## upp, Uracil phosphoribosyltransferase in Streptococcus pneumoniae [Q97RQ3]

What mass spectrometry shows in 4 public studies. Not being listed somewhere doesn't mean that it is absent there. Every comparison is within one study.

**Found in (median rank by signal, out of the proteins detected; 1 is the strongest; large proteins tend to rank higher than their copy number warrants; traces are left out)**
• cultured cells  no. 92 of 1100 (4 studies, 50 to 150)

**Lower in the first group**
• RPMI with glucose vs serum — cultures of Streptococcus pneumoniae strain 180-15 — 2.4x (n=6)
• RPMI with galactose vs serum — cultures of Streptococcus pneumoniae strain 180-15 — 2.7x (n=6)
• RPMI with galactose vs serum — cultures of Streptococcus pneumoniae strain 180-2 — 2.4x (n=6)